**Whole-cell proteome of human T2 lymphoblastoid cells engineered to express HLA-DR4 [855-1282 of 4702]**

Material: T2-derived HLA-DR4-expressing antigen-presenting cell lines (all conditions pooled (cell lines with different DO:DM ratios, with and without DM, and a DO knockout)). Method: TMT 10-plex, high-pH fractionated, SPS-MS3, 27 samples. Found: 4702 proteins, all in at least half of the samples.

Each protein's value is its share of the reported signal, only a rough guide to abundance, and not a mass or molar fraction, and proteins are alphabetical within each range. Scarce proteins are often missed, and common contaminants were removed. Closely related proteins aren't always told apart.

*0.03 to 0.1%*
gene,protein name
B2R694,Terpene cyclase/mutase family member
B3KY60,"cDNA FLJ16777 fis, clone BRHIP2029567, highly similar to Cell division cycle 5-like protein"
B4DJQ5,"cDNA FLJ59211, highly similar to Glucosidase 2 subunit beta"
BTF3,Transcription factor BTF3
DDX39A,ATP-dependent RNA helicase DDX39A
DKFZp686E1899,Uncharacterized protein DKFZp686E1899
DOCK10,Dedicator of cytokinesis protein 10
EWSR1,RNA-binding protein EWS
GBF1,Golgi-specific brefeldin A-resistance guanine nucleotide exchange factor 1
GNL3,Guanine nucleotide-binding protein-like 3
hCG_23833,"HCG23833, isoform CRA_b"
HNRPH3,"Heterogeneous nuclear ribonucleoprotein H3 (2H9), isoform CRA_a"
ITSN2,Intersectin-2
IVD,"Isovaleryl-CoA dehydrogenase, mitochondrial"
LARP4B,La-related protein 4B
NSF,Vesicle-fusing ATPase
NUDT21,"Nudix (Nucleoside diphosphate linked moiety X)-type motif 21, isoform CRA_a"
PABPC4,Polyadenylate-binding protein
PGM1,Phosphoglucomutase-1
PITRM1,"Presequence protease, mitochondrial"
POLD1,DNA polymerase
PPM1A,"Protein phosphatase 1A (Formerly 2C), magnesium-dependent, alpha isoform, isoform CRA_a"
PPP1R7,"Protein phosphatase 1, regulatory subunit 7, isoform CRA_b"
PPP6R3,Serine/threonine-protein phosphatase 6 regulatory subunit 3
PTMS,Parathymosin
RAB5C,"RAB5C, member RAS oncogene family, isoform CRA_a"
RPL27A,Large ribosomal subunit protein uL15
SART1,U4/U6.U5 tri-snRNP-associated protein 1
SEH1L,Nucleoporin SEH1
SERPINH1,Serpin H1
SUCLG2,Succinyl-CoA ligase subunit beta
TRNT1,"tRNA nucleotidyl transferase, CCA-adding, 1, isoform CRA_b"
U2SURP,U2 snRNP-associated SURP motif-containing protein
UBE2O,(E3-independent) E2 ubiquitin-conjugating enzyme
VPS4B,Vacuolar protein sorting-associated protein 4B
WDR3,"WD repeat domain 3, isoform CRA_b"
YY1,Transcriptional repressor protein YY1

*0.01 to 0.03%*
gene name,name
A0A140VJS6,Testicular tissue protein Li 152
A8K6G9,"cDNA FLJ76871, highly similar to Homo sapiens DEAH (Asp-Glu-Ala-His) box polypeptide 38 (DHX38), mRNA"
A8K7Q1,"cDNA FLJ77770, highly similar to Homo sapiens nucleobindin 1 (NUCB1), mRNA"
A8K8X0,"cDNA FLJ75187, highly similar to Homo sapiens nap1 P120"
A8K9T3,"cDNA FLJ76467, highly similar to Homo sapiens acyl-CoA synthetase long-chain family member 1 (ACSL1), mRNA"
A8K9T8,"cDNA FLJ76106, highly similar to Homo sapiens neurolysin (metallopeptidase M3 family) (NLN), mRNA"
A8KA19,"cDNA FLJ75831, highly similar to Homo sapiens exportin, tRNA (nuclear export receptor for tRNAs) (XPOT), mRNA"
A8KA74,cDNA FLJ76065
ACACA,Acetyl-CoA carboxylase 1
ACADM,"Acyl-Coenzyme A dehydrogenase, C-4 to C-12 straight chain, isoform CRA_a"
ACSL4,Long-chain-fatty-acid--CoA ligase 4
ACSS1,"Acetyl-coenzyme A synthetase 2-like, mitochondrial"
ADRM1,Proteasomal ubiquitin receptor ADRM1
AGPAT3,1-acyl-sn-glycerol-3-phosphate acyltransferase gamma
AGPS,"Alkyldihydroxyacetonephosphate synthase, peroxisomal"
AHSA1,Activator of 90 kDa heat shock protein ATPase homolog 1
AK3,"GTP:AMP phosphotransferase AK3, mitochondrial"
AKR1A1,Aldo-keto reductase family 1 member A1
ANXA11,Annexin
AP2B1,"Adaptor-related protein complex 2, beta 1 subunit, isoform CRA_g"
AP2M1,AP-2 complex subunit mu
APEH,Acylamino-acid-releasing enzyme
APIP,Methylthioribulose-1-phosphate dehydratase
ARFGEF2,Brefeldin A-inhibited guanine nucleotide-exchange protein 2
ARHG,ARHG protein
ARHGAP4,Rho GTPase-activating protein 4
ARHGAP45,Rho GTPase-activating protein 45
ARHGEF2,Rho guanine nucleotide exchange factor 2
ARPC1B,Actin-related protein 2/3 complex subunit 1B
ATAD2,"ATPase family, AAA domain containing 2, isoform CRA_c"
ATL3,Atlastin-3
ATP5PO,"ATP synthase peripheral stalk subunit OSCP, mitochondrial"
ATP6V1A,V-type proton ATPase catalytic subunit A
ATXN10,Ataxin-10
ATXN2,Ataxin-2
B2R791,"cDNA, FLJ93335, highly similar to Homo sapiens PRP3 pre-mRNA processing factor 3 homolog (yeast) (PRPF3), mRNA"
B2R802,"cDNA, FLJ93681, highly similar to Homo sapiens small nuclear ribonucleoprotein polypeptide A (SNRPA), mRNA"
B2R9S4,"cDNA, FLJ94534, highly similar to Homo sapiens capping protein (actin filament), gelsolin-like(CAPG), mRNA"
B2RAH5,Protein phosphatase 1 regulatory subunit
B2RB23,"cDNA, FLJ95265, highly similar to Homo sapiens acetyl-Coenzyme A acyltransferase 2 (mitochondrial 3-oxoacyl-Coenzyme A thiolase) (ACAA2), nuclear gene encoding mitochondrial protein, mRNA"
B2RDQ3,"cDNA, FLJ96718, highly similar to Homo sapiens splicing factor, arginine/serine-rich 10 (transformer 2 homolog, Drosophila) (SFRS10), mRNA"
B2RE46,"cDNA, FLJ96923, highly similar to Homo sapiens ribophorin II (RPN2), mRNA"
B3KML1,"cDNA FLJ11308 fis, clone PLACE1010074, highly similar to Sorting nexin-2"
B3KMV8,"cDNA FLJ12766 fis, clone NT2RP2001520, highly similar to Calcium-binding mitochondrial carrier protein Aralar1"
B3KPM8,"cDNA FLJ31974 fis, clone NT2RP7008167, weakly similar to 85.1 kDa PROTEIN IN GREB-FEOA INTERGENIC REGION"
B3KQ33,"cDNA FLJ32715 fis, clone TESTI2000784, highly similar to Importin-4"
B3KXY9,"cDNA FLJ46359 fis, clone TESTI4049786, highly similar to Hexokinase-1 (EC 2.7.1.1)"
B4DDI9,"NADPH:adrenodoxin oxidoreductase, mitochondrial"
B4DEG4,"cDNA FLJ60435, highly similar to Heterogeneous nuclear ribonucleoprotein M"
B4DHW9,"cDNA FLJ56439, highly similar to Pantothenate kinase 4 (EC 2.7.1.33)"
B4DJQ8,"cDNA FLJ55694, highly similar to Dipeptidyl-peptidase 1 (EC 3.4.14.1)"
B4DNW0,"cDNA FLJ60317, highly similar to Aminoacylase-1 (EC 3.5.1.14)"
B4DPD5,"cDNA FLJ56307, highly similar to Ubiquitin thioesterase protein OTUB1 (EC 3.4.-.-)"
B4DR36,"cDNA FLJ56414, highly similar to Homo sapiens proline-, glutamic acid-, leucine-rich protein 1 (PELP1), mRNA"
B4E2S3,cDNA FLJ56561
B7Z6M0,"cDNA FLJ56370, highly similar to Homo sapiens FK506 binding protein 8, 38kDa (FKBP8), mRNA"
BASP1,Brain acid soluble protein 1
BAZ1A,Bromodomain adjacent to zinc finger domain protein 1A
BAZ2A,Bromodomain adjacent to zinc finger domain protein 2A
BCAT1,Branched-chain-amino-acid aminotransferase
BMS1,Ribosome biogenesis protein BMS1 homolog
BOD1L1,Biorientation of chromosomes in cell division protein 1-like 1
BPNT1,"3'(2'),5'-bisphosphate nucleotidase 1"
C16orf58,"Chromosome 16 open reading frame 58, isoform CRA_a"
C1orf24,"Chromosome 1 open reading frame 24, isoform CRA_a"
CARM1,Histone-arginine methyltransferase CARM1
CAT,Catalase
CCDC124,Coiled-coil domain-containing protein 124
CCDC86,Coiled-coil domain-containing protein 86
CCDC88B,Coiled-coil domain-containing protein 88B
CD44,CD44 antigen
CDK11B,Cyclin-dependent kinase 11B
CDK5RAP3,CDK5 regulatory subunit-associated protein 3
CELF2,CUGBP Elav-like family member 2
CHAMP1,Chromosome alignment-maintaining phosphoprotein 1
CHMP4B,Charged multivesicular body protein 4b
CLASP2,CLIP-associating protein 2
CLIC2,Chloride intracellular channel protein 2
CLIP1,CAP-Gly domain-containing linker protein 1
CNBP,CCHC-type zinc finger nucleic acid binding protein
CNN2,Calponin
COMT,Membrane bound catechol-O-methyltransferase
COTL1,Coactosin-like protein
CPSF7,Cleavage and polyadenylation specificity factor subunit 7
CRNKL1,Crooked neck-like protein 1
CSTB,CSTB protein
CUL2,Cullin-2
CUL3,Cullin-3
CWC22,Pre-mRNA-splicing factor CWC22 homolog
CYB5R3,NADH-cytochrome b5 reductase 3
CYCS,Cytochrome c
DBI,"Diazepam binding inhibitor, splice form 1D(2)"
DCAF13,DDB1- and CUL4-associated factor 13
DDOST,Dolichyl-diphosphooligosaccharide--protein glycosyltransferase 48 kDa subunit
DDX10,Probable ATP-dependent RNA helicase DDX10
DDX56,Probable ATP-dependent RNA helicase DDX56
DFFA,DNA fragmentation factor subunit alpha
DHX37,Probable ATP-dependent RNA helicase DHX37
DICER1,Endoribonuclease Dicer
DNAJB11,DnaJ homolog subfamily B member 11
DNAJC13,"DnaJ (Hsp40) homolog, subfamily C, member 13"
DNAJC7,DnaJ homolog subfamily C member 7
DNMBP,Dynamin-binding protein
DOCK8,Dedicator of cytokinesis protein 8
DRG1,Developmentally-regulated GTP-binding protein 1
DYNC1LI1,Cytoplasmic dynein 1 light intermediate chain 1
E5KN59,Peptidyl-prolyl cis-trans isomerase D
EIF2AK2,"Interferon-induced, double-stranded RNA-activated protein kinase"
EIF3H,Eukaryotic translation initiation factor 3 subunit H
EIF4A2,Eukaryotic initiation factor 4A-II
EIF4H,Eukaryotic translation initiation factor 4H
EIF5,Eukaryotic translation initiation factor 5
EIF6,Eukaryotic translation initiation factor 6
ENSA,Alpha-endosulfine
EPS15L1,Epidermal growth factor receptor substrate 15-like 1
ERH,Enhancer of rudimentary homolog
ERLIN2,Erlin-2
ESYT1,Extended synaptotagmin-1
F5H5P2,2-oxoisovalerate dehydrogenase subunit alpha
F8W031,DUF3456 domain-containing protein
FABP5,Fatty acid-binding protein 5
FAH,Fumarylacetoacetase
FANCI,"Fanconi anemia, complementation group I"
FDFT1,FDFT1 protein
FEN1,Flap endonuclease 1
FKBP3,Peptidyl-prolyl cis-trans isomerase FKBP3
FLJ10292,Mago nashi protein
FLOT2,Flotillin-2
FTSJ3,pre-rRNA 2'-O-ribose RNA methyltransferase FTSJ3
G3BP2,"Ras-GTPase activating protein SH3 domain-binding protein 2, isoform CRA_a"
GAK,Cyclin-G-associated kinase
GATAD2B,Transcriptional repressor p66-beta
GDI1,Rab GDP dissociation inhibitor alpha
GFM1,"Elongation factor G, mitochondrial"
GIGYF2,GRB10-interacting GYF protein 2
GLOD4,Glyoxalase domain-containing protein 4
GLYR1,Cytokine-like nuclear factor N-PAC
GOLGB1,Golgin subfamily B member 1
GOPC,Golgi-associated PDZ and coiled-coil motif-containing protein
GPX4,Glutathione peroxidase
GTF3C1,General transcription factor 3C polypeptide 1
H1-5,Histone H1.5
H2BC26,Histone H2B type 3-B
H3C1,Histone H3.1
hCG_1984214,"HCG1984214, isoform CRA_a"
hCG_31253,"HCG31253, isoform CRA_a"
HDAC1,Histone deacetylase
HDAC2,Histone deacetylase 2
HECW2,E3 ubiquitin-protein ligase HECW2
HEL-S-1,Epididymis secretory protein Li 1
HEL-S-130P,"Cathepsin D (Lysosomal aspartyl peptidase), isoform CRA_a"
HEL-S-77,Epididymis secretory protein Li 77
HINT1,Adenosine 5'-monophosphoramidase HINT1
HIRIP3,HIRA-interacting protein 3
HLA-A,"HLA class I histocompatibility antigen, A alpha chain"
HLA-B,"HLA class I histocompatibility antigen, B alpha chain"
HMBS,Porphobilinogen deaminase
HMGA1,High mobility group protein HMG-I/HMG-Y
HMGN1,Non-histone chromosomal protein HMG-14
HMOX2,Heme oxygenase 2
HPRT1,Hypoxanthine-guanine phosphoribosyltransferase
HTT,Huntingtin
IARS2,"Isoleucine--tRNA ligase, mitochondrial"
ICAM3,Intercellular adhesion molecule 3
IL4I1,L-amino-acid oxidase
ILK,Integrin-linked protein kinase
ILKAP,Integrin-linked kinase-associated serine/threonine phosphatase 2C
IST1,IST1 homolog
ITGB2,Integrin beta
ITPA,Inosine triphosphate pyrophosphatase
IWS1,Protein IWS1 homolog
JAK3,Tyrosine-protein kinase
KCNAB2,"Potassium voltage-gated channel, shaker-related subfamily, beta member 2, isoform CRA_a"
KDM3B,Lysine-specific demethylase 3B
KIF2C,Kinesin-like protein KIF2C
KPNA3,Importin subunit alpha
LBR,"Lamin B receptor, isoform CRA_a"
LETM1,Mitochondrial proton/calcium exchanger protein
LIG1,DNA ligase 1
LIG3,DNA ligase 3
LMAN1,"Lectin, mannose-binding, 1, isoform CRA_b"
LPCAT1,Lysophosphatidylcholine acyltransferase 1
LUC7L,Putative RNA-binding protein Luc7-like 1
LUC7L3,Luc7-like protein 3
LY75,Lymphocyte antigen 75
LYPLA2,Acyl-protein thioesterase 2
MACROH2A1,Core histone macro-H2A.1
MANF,Mesencephalic astrocyte-derived neurotrophic factor
MAP7D1,MAP7 domain-containing protein 1
MBNL1,Muscleblind-like protein 1
ME2,"NAD-dependent malic enzyme, mitochondrial"
MESD,LRP chaperone MESD
MICAL1,[F-actin]-monooxygenase MICAL1
MIPEP,Mitochondrial intermediate peptidase
MLEC,Malectin
MMS19,MMS19 nucleotide excision repair protein homolog
MRPS28,Mitochondrial ribosomal protein S28 isoform 2
MSH6,DNA mismatch repair protein Msh6
MTHFD1L,"Monofunctional C1-tetrahydrofolate synthase, mitochondrial"
MYL12A,Myosin regulatory light chain 12A
MYO1C,Unconventional myosin-Ic
MYO9B,Unconventional myosin-IXb
NAA50,N-alpha-acetyltransferase 50
NAE1,NEDD8-activating enzyme E1 regulatory subunit
NAPA,Alpha-soluble NSF attachment protein
NARS1,"Asparagine--tRNA ligase, cytoplasmic"
NCBP1,Nuclear cap-binding protein subunit 1
NDUFAF7,"Protein arginine methyltransferase NDUFAF7, mitochondrial"
NDUFS3,"NADH dehydrogenase [ubiquinone] iron-sulfur protein 3, mitochondrial"
NDUFV1,"NADH dehydrogenase [ubiquinone] flavoprotein 1, mitochondrial"
NFKB1,"Nuclear factor of kappa light polypeptide gene enhancer in B-cells 1 (P105), isoform CRA_b"
NIFK,MKI67 FHA domain-interacting nucleolar phosphoprotein
NNT,"Nicotinamide nucleotide transhydrogenase, isoform CRA_a"
NOL11,Nucleolar protein 11
NOL6,Nucleolar protein 6
NOMO2,BOS complex subunit NOMO2
NOP16,Nucleolar protein 16
NRDC,Nardilysin
NSDHL,"Sterol-4-alpha-carboxylate 3-dehydrogenase, decarboxylating"
NUDCD1,NudC domain-containing protein 1
NUDT5,ADP-sugar pyrophosphatase
NUP107,Nuclear pore complex protein Nup107
NUP133,Nuclear pore complex protein Nup133
NUP153,"Nucleoporin 153kDa, isoform CRA_a"
NUP160,Nuclear pore complex protein Nup160
NUP50,Nuclear pore complex protein Nup50
OGT,UDP-N-acetylglucosamine--peptide N-acetylglucosaminyltransferase 110 kDa subunit
OXSR1,"Oxidative-stress responsive 1, isoform CRA_a"
PAGE5,P antigen family member 5
PALS2,Protein PALS2
PAPSS1,Bifunctional 3'-phosphoadenosine 5'-phosphosulfate synthase 1
PBEF1,"Pre-B-cell colony enhancing factor 1, isoform CRA_a"
PCBP2,Poly(rC)-binding protein 2
PCID2,PCI domain-containing protein 2
PCNP,PEST proteolytic signal-containing nuclear protein
PCYT1A,Choline-phosphate cytidylyltransferase A
PDHA1,"Pyruvate dehydrogenase E1 component subunit alpha, somatic form, mitochondrial"
PDHB,"Pyruvate dehydrogenase E1 component subunit beta, mitochondrial"
PEDS1-UBE2V1,HCG2044781
PES1,Pescadillo homolog
PFAS,"Phosphoribosylformylglycinamidine synthase (FGAR amidotransferase), isoform CRA_b"
PFDN1,Prefoldin subunit 1
PFDN6,"Prefoldin subunit 6, isoform CRA_b"
PFKM,"ATP-dependent 6-phosphofructokinase, muscle type"
PGP,Glycerol-3-phosphate phosphatase
PGRMC1,PGRMC1 protein
PLIN3,Perilipin-3
PNPT1,"Polyribonucleotide nucleotidyltransferase 1, mitochondrial"
POLR1A,DNA-directed RNA polymerase I subunit RPA1
POLR3A,DNA-directed RNA polymerase III subunit RPC1
PPHLN1,Periphilin-1
PPIH,Peptidyl-prolyl cis-trans isomerase
PPP1R9B,Neurabin-2
PPP6C,Serine/threonine-protein phosphatase 6 catalytic subunit
PRKCB,Protein kinase C beta type
PRPF19,Pre-mRNA-processing factor 19
PRPF4B,"PRP4 pre-mRNA processing factor 4 homolog B (Yeast), isoform CRA_a"
PRPSAP2,"Phosphoribosyl pyrophosphate synthetase-associated protein 2, isoform CRA_a"
PSMA4,Proteasome subunit alpha type-4
PSMD12,"Proteasome (Prosome, macropain) 26S subunit, non-ATPase, 12, isoform CRA_a"
PSMD6,26S proteasome non-ATPase regulatory subunit 6
PSMD9,26S proteasome non-ATPase regulatory subunit 9
PTCD3,Small ribosomal subunit protein mS39
PTGES3,"Prostaglandin E synthase 3 (Cytosolic), isoform CRA_a"
PTPRC,Receptor-type tyrosine-protein phosphatase C
PUF60,Poly(U)-binding-splicing factor PUF60
Q59ED7,NADPH--hemoprotein reductase
Q8TA92,Similar to AFG3 ATPase family gene 3-like 2 (Yeast)
Q9HBB9,HC56
RAB35,Ras-related protein Rab-35
RAB3GAP1,Rab3 GTPase-activating protein catalytic subunit
RAB3GAP2,Rab3 GTPase-activating protein non-catalytic subunit
RAB6A,"RAB6A, member RAS oncogene family, isoform CRA_b"
RAC1,"Ras-related C3 botulinum toxin substrate 1 (Rho family, small GTP binding protein Rac1)"
RAD21,"RAD21 homolog (S. pombe), isoform CRA_a"
RAE1,mRNA export factor RAE1
RANBP1,"RAN binding protein 1, isoform CRA_g"
RANBP3,Ran-binding protein 3
RB1,Retinoblastoma-associated protein
RBM15,RNA-binding protein 15
RBM17,"RNA binding motif protein 17, isoform CRA_a"
RBM4,RNA-binding protein 4
RBM6,RNA-binding protein 6
RCC1,Regulator of chromosome condensation 1 isoform 2
RFC4,Replication factor C subunit 4
RNF20,E3 ubiquitin-protein ligase BRE1A
RNF40,E3 ubiquitin-protein ligase BRE1B
RNMT,mRNA cap guanine-N(7) methyltransferase
RPL14,Large ribosomal subunit protein eL14
RPL21,RPL21 protein
RPL27,60S ribosomal protein L27
RPS26,Small ribosomal subunit protein eS26
RPS28,Small ribosomal subunit protein eS28
RRBP1,p180/ribosome receptor
RRP15,RRP15-like protein
RRP1B,Ribosomal RNA processing protein 1 homolog B
RRP7A,Ribosomal RNA-processing protein 7 homolog A
RSF1,Remodeling and spacing factor 1
SAP18,Histone deacetylase complex subunit SAP18
SCAF4,SR-related and CTD-associated factor 4
SCFD1,Sec1 family domain-containing protein 1
SDHC,SDHC protein
SEC61A1,Protein transport protein Sec61 subunit alpha isoform 1
SETD3,"SET domain containing 3, isoform CRA_a"
SF1,"Splicing factor 1, isoform CRA_d"
SF3A2,SF3A2 protein
SF3B5,Splicing factor 3B subunit 5
SFRS5,"Splicing factor, arginine/serine-rich 5, isoform CRA_a"
SGTA,Small glutamine-rich tetratricopeptide repeat-containing protein alpha
SH3BP1,SH3 domain-binding protein 1
SH3GL1,Endophilin-A2
SKI2W,Putative RNA helicase Ski2w
SLIRP,"SRA stem-loop-interacting RNA-binding protein, mitochondrial"
SLK,STE20-like serine/threonine-protein kinase
SLTM,"SAFB-like, transcription modulator, isoform CRA_b"
SMCHD1,Structural maintenance of chromosomes flexible hinge domain-containing protein 1
SMU1,WD40 repeat-containing protein SMU1
SNW1,SNW domain-containing protein 1
SORD,Sorbitol dehydrogenase
SP100,Nuclear autoantigen Sp-100
SP140,Nuclear body protein SP140
SRI,Sorcin
SRP54,Signal recognition particle subunit SRP54
SRPRB,Signal recognition particle receptor subunit beta
STT3A,Dolichyl-diphosphooligosaccharide--protein glycosyltransferase subunit STT3A
STT3B,Dolichyl-diphosphooligosaccharide--protein glycosyltransferase subunit STT3B
STUB1,E3 ubiquitin-protein ligase CHIP
SUPT5H,Transcription elongation factor SPT5
TAOK3,Serine/threonine-protein kinase TAO3
TAPBP,Tapasin
TARS2,"Threonine--tRNA ligase, mitochondrial"
TBC1D15,TBC1 domain family member 15
TBL1XR1,F-box-like/WD repeat-containing protein TBL1XR1
TBL3,Transducin beta-like protein 3
TERF2IP,Telomeric repeat-binding factor 2-interacting protein 1
THOC2,THO complex subunit 2
THOP1,Thimet oligopeptidase
TIMM44,Mitochondrial import inner membrane translocase subunit TIM44
TIPRL,TIP41-like protein
TMED2,Transmembrane emp24 domain-containing protein 2
TMED4,Transmembrane emp24 domain-containing protein 4
TMEM43,Transmembrane protein 43
TMX1,Thioredoxin-related transmembrane protein 1
TNIK,TRAF2 and NCK-interacting protein kinase
TNRC5,"Trinucleotide repeat containing 5, isoform CRA_c"
TOMM34,Mitochondrial import receptor subunit TOM34
TOR1AIP1,Torsin-1A-interacting protein 1
TPD52L2,TPD52L2 protein
TPX2,Targeting protein for Xklp2
TRIP11,Thyroid receptor-interacting protein 11
TRIP12,E3 ubiquitin-protein ligase TRIP12
TRMT1,"TRM1 tRNA methyltransferase 1 homolog (S. cerevisiae), isoform CRA_c"
TRMT2A,tRNA (uracil-5-)-methyltransferase homolog A
TRMT6,tRNA (adenine(58)-N(1))-methyltransferase non-catalytic subunit TRM6
TSFM,"Elongation factor Ts, mitochondrial"
TSR1,Pre-rRNA-processing protein TSR1 homolog
TTC1,Tetratricopeptide repeat protein 1
TXNDC5,Thioredoxin domain-containing protein 5
TXNRD1,"Thioredoxin reductase 1, cytoplasmic"
U2AF1L5,Splicing factor U2AF 35 kDa subunit-like protein
UBAP2,Ubiquitin-associated protein 2
UBE2I,SUMO-conjugating enzyme UBC9
UBE2M,NEDD8-conjugating enzyme Ubc12
UCHL5,Ubiquitin carboxyl-terminal hydrolase
UMPS,Uridine 5'-monophosphate synthase
UPF1,Regulator of nonsense transcripts 1
UPF2,Regulator of nonsense transcripts 2
UPF3B,Regulator of nonsense transcripts 3B
UQCRC1,"Cytochrome b-c1 complex subunit 1, mitochondrial"
UQCRC2,"Cytochrome b-c1 complex subunit 2, mitochondrial"
USP10,Ubiquitin carboxyl-terminal hydrolase 10
USP14,Ubiquitin carboxyl-terminal hydrolase 14
USP39,Ubiquitin carboxyl-terminal hydrolase 39
USP9X,Ubiquitin carboxyl-terminal hydrolase 9X
UTP4,U3 small nucleolar RNA-associated protein 4 homolog
VAPA,Vesicle-associated membrane protein-associated protein A
VAPB,Vesicle-associated membrane protein-associated protein B/C
VAV1,Proto-oncogene vav
VPS29,Vacuolar protein sorting-associated protein 29
VPS35,Vacuolar protein sorting-associated protein 35
VRK1,Serine/threonine-protein kinase VRK1
VWA8,von Willebrand factor A domain-containing protein 8
WBP11,WW domain-binding protein 11
WDR36,WD repeat-containing protein 36
WDR43,WD repeat-containing protein 43
WDR57,U5 small nuclear ribonucleoprotein 40 kDa protein
YTHDF3,YTH domain-containing family protein 3
ZC3H14,Zinc finger CCCH domain-containing protein 14
ZC3H15,Zinc finger CCCH domain-containing protein 15
ZC3H18,Zinc finger CCCH domain-containing protein 18
ZRANB2,Zinc finger Ran-binding domain-containing protein 2